# CLMN, Calmin, Homo sapiens (entries 1 to 162 of 325)

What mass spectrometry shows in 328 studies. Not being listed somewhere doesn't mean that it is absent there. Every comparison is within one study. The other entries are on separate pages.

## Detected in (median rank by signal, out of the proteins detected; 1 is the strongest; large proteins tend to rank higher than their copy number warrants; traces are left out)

• kidney tubulointerstitium; #960 of 6800 (1 study)
• Calu-3 cells; #1200 of 7400 (2 studies, 900 to 1500)
• MCF7 and T47D cells; #1300 of 7400 (1 study)
• sperm; #780 of 2600 (9 studies, middle half 750 to 850)
• Calu-3 cells (Homo sapiens with Severe acute respiratory syndrome coronavirus 2); #1400 of 7400 (4 studies, 790 to 2100)
• SU.86.86 cells; #1500 of 7900 (1 study)
• renal proximal tubular epithelial cells (Homo sapiens with BK polyomavirus); #1400 of 7500 (1 study)
• HMy2.C1R cells; #1500 of 7700 (1 study)
• renal proximal tubular epithelial cells; #1500 of 7500 (1 study)
• TT cells; #1600 of 8100 (1 study)
• intestinal organoid monolayers (Homo sapiens with microbial community); #1400 of 6300 (1 study)
• kidney tubules; #1300 of 5000 (1 study)
• temporal cortex; #1200 of 4300 (1 study)
• testis; #1400 of 5700 (1 study)
• A549-hACE2 cells (Homo sapiens with Severe acute respiratory syndrome coronavirus 2); #1600 of 6700 (1 study)
• intestinal epithelial cell monolayers; #1400 of 5500 (1 study)
• A549-hACE2 cells; #1600 of 6700 (1 study)
• A549 cells (Homo sapiens with Simian adenovirus Y25 with Severe acute respiratory syndrome coronavirus 2); #1600 of 6400 (1 study)
• colon goblet cells; #1700 of 6800 (1 study)
• liver spheroids; #1600 of 5900 (1 study)
• exocrine pancreas parenchyma; #1700 of 5900 (1 study)
• SK-BR-3 cells; #1700 of 5700 (2 studies)
• EBC-1 cells; #1600 of 5000 (2 studies, 1300 to 1900)
• H1975 cells; #1200 of 3000 (1 study)
• subcutaneous adipose tissue; #1600 of 4800 (2 studies, 180 to 3000)
• A549 cells (Homo sapiens with Severe acute respiratory syndrome coronavirus 2); #1800 of 6000 (2 studies)
• pancreatic islets; #1600 of 4700 (3 studies, 1600 to 3500)
• mammary xenograft tumor (Homo sapiens with Mus musculus); #2200 of 8100 (1 study)
• macrophages; #1500 of 3600 (2 studies, 1100 to 1900)
• nasal epithelium ALI culture; #1600 of 4300 (1 study)
• nasal epithelium ALI culture (Homo sapiens with Severe acute respiratory syndrome coronavirus 2); #1700 of 4300 (1 study)
• BT-20 cells; #2300 of 8100 (1 study)
• kidney cortex; #1800 of 4600 (2 studies, 1600 to 1900)
• pancreatic tumor; #2400 of 8200 (2 studies, 2300 to 2500)
• H1299 cells; #2000 of 5700 (2 studies, 950 to 3000)
• semen; #1100 of 1800 (1 study)
• A549-ACE2 cells (Homo sapiens with Severe acute respiratory syndrome coronavirus 2); #2100 of 6000 (2 studies, 2000 to 2200)
• adipocytes; #1700 of 3700 (2 studies, 870 to 2400)
• colorectal adenoma; #2000 of 5200 (2 studies, 1800 to 2100)
• NCI-H1568 cells; #2300 of 7200 (1 study)
• hepatocyte spheroids; #1700 of 3700 (1 study)
• D283 Med cells; #2700 of 9600 (1 study)
• SK-MEL-28 cells; #2900 of 11000 (1 study)
• kidney; #1800 of 3900 (5 studies, 1000 to 2600)
• pancreatic tumor epithelium; #1600 of 3200 (1 study)
• enteroids; #2200 of 6300 (1 study)
• exocrine pancreas; #2200 of 5800 (2 studies, 2100 to 2200)
• hepatocytes; #1800 of 4100 (7 studies, 1100 to 2400)
• KYSE-270 cells; #2600 of 8300 (1 study)
• urothelial cells (Homo sapiens with BK polyomavirus); #2500 of 7500 (1 study)
• A549-ACE2 cells; #2200 of 6000 (2 studies, 2100 to 2400)
• urothelial cells; #2500 of 7500 (1 study)
• Capan-2 cells; #2100 of 4900 (1 study)
• prostate cancer organoids; #2500 of 7100 (1 study)
• JJN-3 cells; #2700 of 8400 (1 study)
• A549-ACE2 cells (Homo sapiens with Severe acute respiratory syndrome-related coronavirus); #2200 of 5700 (1 study)
• visceral adipose tissue; #1500 of 2300 (1 study)
• prefrontal cortex; #2800 of 8500 (1 study)
• intrahepatic cholangiocarcinoma cell lines; #1600 of 2700 (1 study)
• pancreas; #2400 of 6200 (3 studies, 1500 to 2600)
• HCCLM3 cells; #2400 of 5800 (1 study)
• vertebra; #2400 of 5700 (1 study)
• OECM-1 cells; #2600 of 6700 (1 study)
• liver; #2200 of 4900 (15 studies, middle half 1700 to 2600)
• RERF-LC-KJ cells; #1800 of 3300 (1 study)
• T47D cells; #2400 of 5700 (4 studies, 2100 to 2600)
• honeycomb cyst airway; #1900 of 3500 (1 study)
• pericytes (Homo sapiens with Severe acute respiratory syndrome coronavirus 2); #2600 of 6500 (1 study)
• NCI-H660 cells; #3200 of 9500 (1 study)
• colon mucosa; #2000 of 3700 (4 studies, 1900 to 2600)
• HPAF-II cells; #2300 of 4900 (1 study)
• pericytes (Homo sapiens with Human immunodeficiency virus 1 with Severe acute respiratory syndrome coronavirus 2); #2700 of 6500 (1 study)
• cultured adipocytes; #2600 of 6000 (1 study)
• Panc 10.05 cells; #2500 of 5500 (1 study)
• HT-1080 cells; #3100 of 8500 (2 studies, 2300 to 4000)
• skull; #2400 of 5100 (1 study)
• A549 cells; #2900 of 7100 (18 studies, middle half 2400 to 3200)
• LP-1 cells; #3100 of 8100 (1 study)
• MCF-7 cells; #3000 of 7400 (11 studies, middle half 2600 to 3500)
• primary hepatocytes; #2600 of 5400 (2 studies, 2300 to 2800)
• Caco-2 cells (Homo sapiens with Severe acute respiratory syndrome coronavirus 2); #3000 of 7400 (1 study)
• A549 cells (Homo sapiens with Influenza A virus); #3300 of 8600 (3 studies, 1400 to 4300)
• SNU-C5 cells (Homo sapiens with Escherichia coli); #3400 of 9100 (1 study)
• MEL202 R625G-DEG cells; #3200 of 7900 (1 study)
• breast tumor; #2500 of 4900 (3 studies, 2000 to 3100)
• anterior lens capsule; #2700 of 5500 (1 study)
• SNU-C5 cells; #3200 of 8000 (1 study)
• bronchial epithelial cells; #2200 of 3700 (1 study)
• Caco-2 cells; #3000 of 6800 (3 studies, 2800 to 3300)
• NCI-H929 cells; #3400 of 8500 (1 study)
• BT-474 cells; #2800 of 5800 (4 studies, 1600 to 3200)
• pericytes; #3000 of 6500 (1 study)
• KM12L4a cells; #2800 of 5600 (1 study)
• transplanted colon organoids; #2600 of 4700 (1 study)
• metastatic pancreatic ductal adenocarcinoma tumor; #3100 of 7000 (1 study)
• HCT116 cells; #3300 of 7300 (12 studies, middle half 2800 to 3500)
• HBEC3-KT cells; #2600 of 4600 (1 study)
• bone marrow plasma cells; #3000 of 5900 (1 study)
• A549 cells (Homo sapiens with Influenza B virus); #2800 of 5300 (1 study)
• hippocampus; #2800 of 5300 (1 study)
• colon; #2600 of 4400 (3 studies, 2100 to 3300)
• hippocampal graft (Homo sapiens with Mus musculus); #3400 of 7600 (1 study)
• colorectal tumor; #3500 of 8000 (2 studies, 3500 to 3600)
• lung; #3700 of 8800 (3 studies, 2800 to 4500)
• cerebral cortex; #2900 of 5500 (1 study)
• MCF10A cells; #3400 of 7200 (5 studies, 2700 to 4500)
• KM12 cells; #3300 of 6700 (1 study)
• ovarian tumor; #3500 of 7700 (2 studies, 2900 to 4100)
• HPAC cells; #3100 of 6100 (1 study)
• monocytes; #2500 of 3900 (1 study)
• Purkinje cells; #2400 of 3400 (1 study)
• pancreatic stroma; #3000 of 5300 (1 study)
• 22Rv1 cells; #3200 of 6300 (4 studies, 2300 to 3600)
• pheochromocytoma cells; #2500 of 3600 (1 study)
• monocyte-derived mature dendritic cells; #2600 of 3900 (1 study)
• pleura; #3100 of 5500 (1 study)
• OVCAR-3 cells; #3900 of 8700 (2 studies, 3400 to 4500)
• MDA-MB-231 cells; #3500 of 7000 (7 studies, 2800 to 6100)
• LS1034 cells; #3800 of 7900 (1 study)
• A431 cells; #3800 of 8000 (2 studies, 3700 to 3900)
• cultured breast cell line; #3500 of 6900 (1 study)
• kidney tubular epithelial cells; #4100 of 9200 (1 study)
• Hep3B2.1-7 cells; #3500 of 6600 (1 study)
• MDA-MB-468 cells; #3200 of 5600 (3 studies, 2800 to 3500)
• pelvis; #3200 of 5400 (1 study)
• breast; #3700 of 7300 (1 study)
• COR-L24 cells; #4000 of 8500 (1 study)
• U2OS cells; #4000 of 8300 (2 studies, 2800 to 5200)
• A549 cells (Homo sapiens with Human adenovirus C serotype 5); #3300 of 5600 (1 study)
• RH36 cells; #2900 of 4300 (1 study)
• liver metastasis; #3700 of 7000 (1 study)
• SW1990 cells; #3700 of 7000 (1 study)
• colon organoids; #3900 of 7500 (1 study)
• A375 cells; #3700 of 6900 (4 studies, 3200 to 4600)
• DU145 cells; #3500 of 6200 (2 studies, 3300 to 3800)
• BLM cells; #4000 of 7700 (1 study)
• SNU-423 cells; #3700 of 6600 (1 study)
• cultured cancer cells; #4200 of 8300 (1 study)
• HT-29 cells; #4500 of 9400 (2 studies, 3500 to 5400)
• VCaP cells; #3900 of 7100 (1 study)
• entorhinal cortex; #3200 of 4800 (1 study)
• BT-549 cells; #3500 of 5900 (2 studies, 3200 to 3900)
• HEK293 Flp-In cells; #4300 of 8400 (1 study)
• KM12C cells; #3800 of 6800 (1 study)
• HepG2 cells; #4000 of 7200 (12 studies, middle half 3100 to 4800)
• colorectal cancer organoids; #3700 of 6200 (1 study)
• JeKo-1 cells; #3500 of 5500 (1 study)
• VL-17A cells; #3700 of 6100 (1 study)
• substantia nigra; #3400 of 5200 (1 study)
• lung tumor; #3900 of 6800 (2 studies, 3700 to 4000)
• 1321N1 cells; #4900 of 11000 (1 study)
• MM.1S cells; #4300 of 8300 (1 study)
• cerebral organoids; #4100 of 7700 (2 studies, 3800 to 4500)
• Hs 578T cells; #3500 of 5500 (1 study)
• SK-MEL-2 cells; #4300 of 8000 (1 study)
• esophagus; #3700 of 6000 (1 study)
• iPSC-derived cardiac cells; #4000 of 6800 (1 study)
• white matter; #4000 of 6900 (1 study)
• AsPC-1 cells; #3900 of 6700 (1 study)
• LS180 cells; #5000 of 11000 (1 study)
• skeletal muscle; #3400 of 5100 (1 study)
• monocyte-derived macrophages; #3400 of 5100 (2 studies, 2800 to 4100)